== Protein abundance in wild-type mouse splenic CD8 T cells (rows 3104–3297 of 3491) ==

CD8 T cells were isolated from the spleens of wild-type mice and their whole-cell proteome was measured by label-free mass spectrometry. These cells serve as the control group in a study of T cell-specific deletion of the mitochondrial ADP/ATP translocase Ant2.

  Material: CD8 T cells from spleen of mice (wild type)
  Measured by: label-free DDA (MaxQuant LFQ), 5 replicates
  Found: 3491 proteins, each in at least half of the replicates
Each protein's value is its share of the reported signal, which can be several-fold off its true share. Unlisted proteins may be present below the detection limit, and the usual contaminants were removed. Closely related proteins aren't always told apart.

  Plcb2 1-phosphatidylinositol 4,5-bisphosphate phosphodiesterase beta-2 [A3KGF7] [9.4 ppm]
  Ing5 Inhibitor of growth protein 5 [Q9D8Y8] [9.4 ppm]
  Pitpnb Phosphatidylinositol transfer protein beta isoform [P53811] [9.4 ppm]
  Exoc3 Exocyst complex component 3 [Q6KAR6] [9.3 ppm]
  Dph7 Diphthine methyltransferase [Q9CYU6] [9.3 ppm, found in 4 of 5]
  Hexim1 Protein HEXIM1 [Q8R409] [9.3 ppm, found in 4 of 5]
  Evi2b Protein EVI2B [Q8VD58] [9.3 ppm, found in 4 of 5]
  Ube4a Ubiquitin conjugation factor E4 A [E9Q735] [9.3 ppm, found in 4 of 5]
  Dnttip1 Deoxynucleotidyltransferase terminal-interacting protein 1 [Q99LB0] [9.3 ppm]
  Apoe Apolipoprotein E [P08226] [9.3 ppm, found in 3 of 5]
  Ccnl2 Cyclin-L2 [Q9JJA7] [9.3 ppm, found in 4 of 5]
  Mrps17 Small ribosomal subunit protein uS17m [Q9CQE3] [9.3 ppm]
  Taf6l TAF6-like RNA polymerase II p300/CBP-associated factor-associated factor 65 kDa subunit 6L [Q8R2K4] [9.2 ppm]
  S100a4 Protein S100-A4 [P07091] [9.2 ppm]
  Efr3a Protein EFR3 homolog A [Q8BG67] [9.2 ppm]
  Ube2e1/Ube2e2/Ube2e3 Ubiquitin-conjugating enzyme E2 E1 [P52482] [9.2 ppm, found in 4 of 5]
  Zfx Zinc finger X-chromosomal protein [P17012] [9.1 ppm, found in 4 of 5]
  Mrpl10 Large ribosomal subunit protein uL10m [Q3TBW2] [9.1 ppm]
  Oxr1 Oxidation resistance protein 1 [Q4KMM3] [9.1 ppm, found in 3 of 5]
  Rab37 Ras-related protein Rab-37 [Q9JKM7] [9.1 ppm]
  Tbc1d10a TBC1 domain family member 10A [P58802] [9 ppm]
  Galt Galactose-1-phosphate uridylyltransferase [Q03249] [9 ppm, found in 4 of 5]
  Dph2 2-(3-amino-3-carboxypropyl)histidine synthase subunit 2 [Q9CR25] [9 ppm]
  Tsc22d4 TSC22 domain family protein 4 [Q9EQN3] [9 ppm, found in 4 of 5]
  Daxx Death domain-associated protein 6 [O35613] [9 ppm, found in 4 of 5]
  Upf3b Smg4_UPF3 domain-containing protein [Q3ULL6] [9 ppm, found in 4 of 5]
  Tmem30a Cell cycle control protein 50A [Q8VEK0] [8.9 ppm]
  Rida 2-iminobutanoate/2-iminopropanoate deaminase [P52760] [8.9 ppm]
  Mrpl58 Large ribosomal subunit protein mL62 [Q8R035] [8.9 ppm]
  Fbxl8 F-box/LRR-repeat protein 8 [Q8CIG9] [8.8 ppm]
  Akt1 RAC-alpha serine/threonine-protein kinase [P31750] [8.8 ppm, found in 4 of 5]
  Idua Alpha-L-iduronidase [P48441] [8.8 ppm, found in 4 of 5]
  Ppp4r3b Serine/threonine-protein phosphatase 4 regulatory subunit 3B [Q922R5] [8.8 ppm]
  Wrap53 Telomerase Cajal body protein 1 [Q8VC51] [8.8 ppm]
  Cwf19l2 CWF19-like protein 2 [Q8BG79] [8.7 ppm]
  Lsg1 Large subunit GTPase 1 homolog [Q3UM18] [8.7 ppm, found in 4 of 5]
  Srpk2 SRSF protein kinase 2 [O54781] [8.7 ppm, found in 4 of 5]
  Ear7 Eosinophil-associated ribonuclease 7 [Q923L7] [8.7 ppm, found in 4 of 5]
  Nsun5 28S rRNA (cytosine-C(5))-methyltransferase [Q8K4F6] [8.7 ppm]
  Ldlrap1 Low density lipoprotein receptor adapter protein 1 [Q8C142] [8.6 ppm]
  Usp25 Ubiquitin carboxyl-terminal hydrolase 25 [P57080] [8.6 ppm, found in 4 of 5]
  Txnrd2 Thioredoxin reductase 2, mitochondrial [Q9JLT4] [8.6 ppm]
  Lemd2 LEM domain-containing protein 2 [Q6DVA0] [8.6 ppm]
  Smpdl3b Acid sphingomyelinase-like phosphodiesterase 3b [P58242] [8.6 ppm]
  Ear2 Eosinophil cationic protein 2 [P97425] [8.6 ppm, found in 4 of 5]
  Crybg1 Beta/gamma crystallin 'Greek key' domain-containing protein [Q8C2S1] [8.6 ppm]
  Bles03 UPF0696 protein C11orf68 homolog [Q8VD62] [8.5 ppm, found in 4 of 5]
  Rab3gap2 Rab3 GTPase-activating protein non-catalytic subunit [Q8BMG7] [8.5 ppm]
  Gm1966 Interferon-induced very large GTPase 1 [Q3U0G9] [8.5 ppm, found in 4 of 5]
  Gemin5 Gem-associated protein 5 [Q8BX17] [8.5 ppm]
  Vps45 Vacuolar protein sorting-associated protein 45 [P97390] [8.5 ppm]
  Echdc1 Ethylmalonyl-CoA decarboxylase [Q9D9V3] [8.5 ppm, found in 4 of 5]
  Osbpl5 Oxysterol-binding protein-related protein 5 [Q9ER64] [8.5 ppm]
  Ncapg Non-SMC condensin I complex, subunit G [E9PWG6] [8.5 ppm, found in 3 of 5]
  Trex1 Three-prime repair exonuclease 1 [Q91XB0] [8.4 ppm]
  Pola2 DNA polymerase alpha subunit B [P33611] [8.4 ppm]
  Ggps1 Geranylgeranyl pyrophosphate synthase [Q9WTN0] [8.4 ppm, found in 4 of 5]
  Cep192 Centrosomal protein 192 [E9Q4Y4] [8.4 ppm]
  Chm Rab proteins geranylgeranyltransferase component A 1 [Q9QXG2] [8.4 ppm]
  Sts Steryl-sulfatase [P50427] [8.4 ppm]
  Arid1b AT-rich interactive domain-containing protein 1B [E9Q4N7] [8.4 ppm]
  Dnajc10 DnaJ homolog subfamily C member 10 [Q9DC23] [8.3 ppm]
  Gns N-acetylglucosamine-6-sulfatase [Q8BFR4] [8.3 ppm]
  Idnk Probable gluconokinase [Q8R0J8] [8.3 ppm, found in 3 of 5]
  Igbp1 Immunoglobulin-binding protein 1 [Q61249] [8.3 ppm]
  Stx4 Syntaxin-4 [P70452] [8.3 ppm]
  Rab32 Ras-related protein Rab-32 [Q9CZE3] [8.3 ppm, found in 4 of 5]
  Ddx19b DEAD (Asp-Glu-Ala-Asp) box polypeptide 19b [Q8R3C7] [8.3 ppm]
  Rabl6 Rab-like protein 6 [Q5U3K5] [8.3 ppm, found in 4 of 5]
  Gk/Gk2 Glycerol kinase [Q64516] [8.3 ppm]
  Mrpl40 Large ribosomal subunit protein mL40 [Q9Z2Q5] [8.3 ppm]
  Marchf5 E3 ubiquitin-protein ligase MARCHF5 [Q3KNM2] [8.3 ppm, found in 4 of 5]
  Adam10 Disintegrin and metalloproteinase domain-containing protein 10 [O35598] [8.3 ppm, found in 3 of 5]
  Map2k6 Dual specificity mitogen-activated protein kinase kinase 6 [P70236] [8.3 ppm, found in 4 of 5]
  Trmt2a tRNA (uracil-5-)-methyltransferase homolog A [Q8BNV1] [8.2 ppm, found in 4 of 5]
  Ncf4 Neutrophil cytosol factor 4 [P97369] [8.2 ppm]
  Heatr3 HEAT repeat-containing protein 3 [Q8BQM4] [8.2 ppm]
  Pxk PX domain-containing protein kinase-like protein [Q8BX57] [8.2 ppm]
  Ndufb3 NADH dehydrogenase [ubiquinone] 1 beta subcomplex subunit 3 [Q9CQZ6] [8.2 ppm, found in 3 of 5]
  Ercc3 General transcription and DNA repair factor IIH helicase/translocase subunit XPB [P49135] [8.2 ppm, found in 4 of 5]
  Fam169b Protein FAM169B [Q8CHT6] [8.2 ppm]
  Aacs Acetoacetyl-CoA synthetase [Q9D2R0] [8.2 ppm]
  Mrps34 Small ribosomal subunit protein mS34 [Q9JIK9] [8.2 ppm, found in 4 of 5]
  Recql ATP-dependent DNA helicase Q1 [Q9Z129] [8.1 ppm]
  Golt1b Vesicle transport protein GOT1B [Q9CR60] [8.1 ppm]
  Glyctk Glycerate kinase [Q8QZY2] [8.1 ppm]
  Ncapd2 Condensin complex subunit 1 [Q8K2Z4] [8.1 ppm]
  Tasor Protein TASOR [Q69ZR9] [8.1 ppm]
  Irf2bp2 Interferon regulatory factor 2-binding protein 2 [E9Q1P8] [8.1 ppm]
  Osbpl7 Oxysterol-binding protein [A2A716] [8.1 ppm]
  Pank4 4'-phosphopantetheine phosphatase [Q80YV4] [8.1 ppm]
  Tdp1 Tyrosyl-DNA phosphodiesterase 1 [Q8BJ37] [8.1 ppm]
  Ccdc124 Coiled-coil domain-containing protein 124 [Q9D8X2] [8 ppm, found in 4 of 5]
  Nme4 Nucleoside diphosphate kinase, mitochondrial [Q9WV84] [8 ppm]
  Prf1 Perforin-1 [P10820] [8 ppm, found in 4 of 5]
  Ccnl1 Cyclin-L1 [Q52KE7] [8 ppm]
  Selenot Thioredoxin reductase-like selenoprotein T [P62342] [8 ppm]
  Itgam Integrin alpha-M [P05555] [8 ppm]
  Tnfaip8 Tumor necrosis factor alpha-induced protein 8 [Q921Z5] [8 ppm]
  Sigirr Single Ig IL-1-related receptor [Q9JLZ8] [8 ppm, found in 4 of 5]
  Becn1 Beclin-1 [O88597] [8 ppm, found in 4 of 5]
  Dynll2 Dynein light chain 2, cytoplasmic [Q9D0M5] [7.9 ppm, found in 4 of 5]
  Lemd3 Inner nuclear membrane protein Man1 [Q9WU40] [7.9 ppm]
  Polr3a DNA-directed RNA polymerase subunit [B2RXC6] [7.9 ppm]
  Whr1 Winged helix repair factor 1 [Q9JHN8] [7.9 ppm]
  Hspbap1 HSPB1-associated protein 1 [Q8BK58] [7.9 ppm]
  Rnf126 E3 ubiquitin-protein ligase RNF126 [Q91YL2] [7.9 ppm, found in 3 of 5]
  Atxn3 Ataxin-3 [Q9CVD2] [7.8 ppm, found in 4 of 5]
  Txn2 Thioredoxin, mitochondrial [P97493] [7.8 ppm]
  Ube2j1 Ubiquitin-conjugating enzyme E2 J1 [Q9JJZ4] [7.8 ppm]
  Arhgap31 Rho GTPase-activating protein 31 [A6X8Z5] [7.8 ppm, found in 4 of 5]
  Uhrf2 E3 ubiquitin-protein ligase UHRF2 [Q7TMI3] [7.8 ppm]
  Jak3 Tyrosine-protein kinase JAK3 [Q62137] [7.8 ppm]
  Stom Stomatin [P54116] [7.8 ppm]
  Setd3 Actin-histidine N-methyltransferase [Q91WC0] [7.8 ppm]
  Cnot7 CCR4-NOT transcription complex subunit 7 [Q60809] [7.8 ppm, found in 3 of 5]
  Kat8 Histone acetyltransferase KAT8 [Q9D1P2] [7.8 ppm]
  Cpq Carboxypeptidase Q [Q9WVJ3] [7.7 ppm, found in 4 of 5]
  Rab19 Ras-related protein Rab-19 [P35294] [7.7 ppm, found in 4 of 5]
  Soat1 Sterol O-acyltransferase 1 [Q61263] [7.7 ppm]
  Xpo6 Exportin-6 [Q924Z6] [7.7 ppm]
  Nabp1 SOSS complex subunit B2 [Q8BGW5] [7.7 ppm]
  Traf5 TNF receptor-associated factor 5 [P70191] [7.7 ppm]
  Gstk1 Glutathione S-transferase kappa 1 [Q9DCM2] [7.7 ppm, found in 4 of 5]
  Pithd1 PITH domain-containing protein 1 [Q8BWR2] [7.6 ppm, found in 3 of 5]
  Mrps21 Small ribosomal subunit protein bS21m [P58059] [7.6 ppm, found in 3 of 5]
  Fam114a2 Protein FAM114A2 [Q8VE88] [7.6 ppm]
  Taf5l TAF5-like RNA polymerase II p300/CBP-associated factor-associated factor 65 kDa subunit 5L [Q91WQ5] [7.6 ppm, found in 3 of 5]
  Sdad1 Protein SDA1 homolog [Q80UZ2] [7.6 ppm, found in 4 of 5]
  Itch E3 ubiquitin-protein ligase Itchy [Q8C863] [7.6 ppm, found in 4 of 5]
  Anapc5 Anaphase-promoting complex subunit 5 [Q8BTZ4] [7.5 ppm, found in 4 of 5]
  Psme4 Proteasome activator complex subunit 4 [Q5SSW2] [7.5 ppm]
  Ttc5 Tetratricopeptide repeat protein 5 [Q99LG4] [7.5 ppm]
  Oard1 ADP-ribose glycohydrolase OARD1 [Q8R5F3] [7.5 ppm, found in 3 of 5]
  Mtfr1l Mitochondrial fission regulator 1-like [Q9CWE0] [7.5 ppm]
  Pea15 Astrocytic phosphoprotein PEA-15 [Q62048] [7.4 ppm, found in 4 of 5]
  Irf2bp1 Interferon regulatory factor 2-binding protein 1 [Q8R3Y8] [7.4 ppm]
  Eya3 Protein phosphatase EYA3 [P97480] [7.4 ppm]
  Wdr73 Integrator complex assembly factor WDR73 [Q9CWR1] [7.4 ppm]
  Ehmt1 Histone-lysine N-methyltransferase EHMT1 [Q5DW34] [7.4 ppm]
  Adprm Manganese-dependent ADP-ribose/CDP-alcohol diphosphatase [Q99KS6] [7.4 ppm, found in 4 of 5]
  Lcmt1 Leucine carboxyl methyltransferase 1 [A2RTH5] [7.4 ppm, found in 3 of 5]
  Gpatch1 G patch domain-containing protein 1 [Q9DBM1] [7.3 ppm]
  Casp7 Caspase-7 [P97864] [7.3 ppm, found in 4 of 5]
  Kif13b Kinesin family member 13B [E9Q4K7] [7.3 ppm]
  Znf330 Zinc finger protein 330 [Q922H9] [7.3 ppm, found in 4 of 5]
  Taf2 Transcription initiation factor TFIID subunit 2 [Q8C176] [7.2 ppm]
  Ifrd2 Interferon-related developmental regulator 2 [Q9D8U0] [7.2 ppm]
  Znf143 Zinc finger protein 143 [O70230] [7.2 ppm]
  Myo1c Unconventional myosin-Ic [Q9WTI7] [7.2 ppm]
  Letmd1 LETM1 domain-containing protein 1 [Q924L1] [7.2 ppm]
  Selplg P-selectin glycoprotein ligand 1 [Q62170] [7.2 ppm]
  Pdp1 [Pyruvate dehydrogenase [acetyl-transferring]]-phosphatase 1, mitochondrial [Q3UV70] [7.1 ppm, found in 4 of 5]
  Nr2c2ap Nuclear receptor 2C2-associated protein [Q3TV70] [7.1 ppm]
  Tsen54 tRNA-splicing endonuclease subunit Sen54 [Q8C2A2] [7.1 ppm]
  Nt5c2 Cytosolic purine 5'-nucleotidase [Q3V1L4] [7.1 ppm]
  Cd27 CD27 antigen [P41272] [7.1 ppm, found in 3 of 5]
  Tbk1 Serine/threonine-protein kinase TBK1 [Q9WUN2] [7.1 ppm, found in 3 of 5]
  Tpk1 Thiamine pyrophosphokinase 1 [Q9R0M5] [7.1 ppm]
  Atp6v1f V-type proton ATPase subunit F [Q9D1K2] [7.1 ppm]
  Trappc2 Trafficking protein particle complex subunit 2 [Q9CQP2] [7.1 ppm, found in 4 of 5]
  Cdc42se2 CDC42 small effector protein 2 [Q8BGH7] [7.1 ppm, found in 3 of 5]
  Retreg3 Reticulophagy regulator 3 [Q9CQV4] [7 ppm]
  Nacc1 Nucleus accumbens-associated protein 1 [Q7TSZ8] [7 ppm, found in 4 of 5]
  Tbc1d8b TBC1 domain family member 8B [A3KGB4] [7 ppm]
  Vwa8 von Willebrand factor A domain-containing protein 8 [Q8CC88] [7 ppm, found in 4 of 5]
  Pgghg Protein-glucosylgalactosylhydroxylysine glucosidase [Q8BP56] [6.9 ppm]
  Vps28 Vacuolar protein sorting-associated protein 28 homolog [Q9D1C8] [6.9 ppm, found in 3 of 5]
  Suv39h1 Histone-lysine N-methyltransferase SUV39H1 [O54864] [6.9 ppm, found in 4 of 5]
  Chuk Inhibitor of nuclear factor kappa-B kinase subunit alpha [Q60680] [6.9 ppm]
  Rcn1 Reticulocalbin-1 [Q05186] [6.9 ppm, found in 3 of 5]
  Smn1 Survival motor neuron protein [P97801] [6.9 ppm]
  Pip4k2c Phosphatidylinositol 5-phosphate 4-kinase type-2 gamma [Q91XU3] [6.9 ppm]
  Cdk17 Cyclin-dependent kinase 17 [Q8K0D0] [6.9 ppm]
  Gtf2e2 General transcription factor IIE subunit 2 [Q9D902] [6.9 ppm]
  Polr3c DNA-directed RNA polymerase III subunit RPC3 [Q9D483] [6.9 ppm]
  Gabarapl2 Gamma-aminobutyric acid receptor-associated protein-like 2 [P60521] [6.8 ppm, found in 4 of 5]
  Samd9l Sterile alpha motif domain-containing protein 9-like [Q69Z37] [6.8 ppm]
  Ppp4r1 Serine/threonine-protein phosphatase 4 regulatory subunit 1 [Q8K2V1] [6.8 ppm]
  Tfrc Transferrin receptor protein 1 [Q62351] [6.8 ppm, found in 4 of 5]
  Scrib Protein scribble homolog [Q80U72] [6.8 ppm, found in 4 of 5]
  Mon2 Protein MON2 homolog [Q80TL7] [6.8 ppm]
  Mtmr1 Phosphatidylinositol-3-phosphate phosphatase MTMR1 [Q9Z2C4] [6.8 ppm, found in 4 of 5]
  Mrpl15 Large ribosomal subunit protein uL15m [Q9CPR5] [6.8 ppm]
  Gtpbp3 5-taurinomethyluridine-[tRNA] synthase subunit GTPB3, mitochondrial [Q923K4] [6.7 ppm]
  Snip1 Smad nuclear-interacting protein 1 [Q8BIZ6] [6.7 ppm, found in 4 of 5]
  Polr3b DNA-directed RNA polymerase III subunit RPC2 [P59470] [6.7 ppm]
  Scyl3 Protein-associating with the carboxyl-terminal domain of ezrin [Q9DBQ7] [6.7 ppm]
  Pfkm ATP-dependent 6-phosphofructokinase, muscle type [P47857] [6.6 ppm, found in 3 of 5]
  Fadd FAS-associated death domain protein [Q61160] [6.6 ppm, found in 4 of 5]
  Kif1b Kinesin-like protein KIF1B [Q60575] [6.6 ppm]
  Elmsan1 ELM2 and Myb/SANT-like domain-containing 1 [E9Q2I4] [6.6 ppm]
  Cdk6 Cyclin-dependent kinase 6 [Q64261] [6.6 ppm]
  Exoc1 Exocyst complex component 1 [Q8R3S6] [6.6 ppm, found in 3 of 5]